## BMF – Bcl-2-modifying factor, Homo sapiens

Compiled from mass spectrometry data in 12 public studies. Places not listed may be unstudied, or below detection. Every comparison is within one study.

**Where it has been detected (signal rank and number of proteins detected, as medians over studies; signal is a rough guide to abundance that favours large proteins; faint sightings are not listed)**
NT2-D1 cells	no. 1500 of 4800 (1 study)
JJN-3 cells	no. 4100 of 8400 (1 study)
OPM-2 cells	no. 4400 of 8100 (1 study)
LP-1 cells	no. 5000 of 8100 (1 study)
Merkel cell carcinoma xenograft tumor (Homo sapiens with Mus musculus)	no. 6200 of 11000 (1 study)
D283 Med cells	no. 6500 of 9600 (1 study)

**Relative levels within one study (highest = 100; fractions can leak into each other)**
biliary tract cancer cell lines 100, soft tissue cancer cell lines 48, autonomic ganglia cancer cell lines 18, pleura cancer cell lines 7, down to thyroid cancer cells 4

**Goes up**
YKL-06-102 (24 h) vs DMSO — human MM.1S multiple myeloma cells — 1.4× (n=2)
CTCF degradation by IAA (24 h) vs untreated — human SEM B-cell acute lymphoblastic leukemia cells carrying an auxin-inducible degron on CTCF — 1.4× (n=3)
CTCF degradation by IAA (48 h) vs untreated — human SEM B-cell acute lymphoblastic leukemia cells carrying an auxin-inducible degron on CTCF — 1.6× (n=3)

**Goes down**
nsp15 H235A EndoU mutant vs wild-type SARS-CoV-2 (72 h) — human stem cell-derived lung alveolar type II epithelial cells — 2.3× (n=3)
EBV infection (2 days) vs uninfected — primary B cells isolated from human peripheral blood and cultured — 1.8× (n=3)
EBV infection (4 days) vs uninfected — primary B cells isolated from human peripheral blood and cultured — 2.3× (n=3)
EBV infection (7 days) vs uninfected — primary B cells isolated from human peripheral blood and cultured — 2.7× (n=3)
EBV infection (14 days) vs uninfected — primary B cells isolated from human peripheral blood and cultured — 2.8× (n=3)
KANSL2 overexpression vs empty-vector control — human NCI-H929 multiple myeloma cells — 1.3× (n=4)

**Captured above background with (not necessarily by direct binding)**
MCL1 pull-down vs control IgG, in control siRNA cells — immunoprecipitates from human U2OS cells — quantified only in MCL1 IP, control siRNA (n=3)
MCL1 pull-down vs control IgG, in HUWE1 siRNA cells — immunoprecipitates from human U2OS cells — quantified only in MCL1 IP, HUWE1 knockdown (n=3)

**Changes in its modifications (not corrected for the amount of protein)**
S64 phosphorylation (Q96LC9): 30 min anti-IgM stimulation vs unstimulated, both with DMSO solvent — human BL-2 Burkitt lymphoma cells — 2.1× higher (n=2)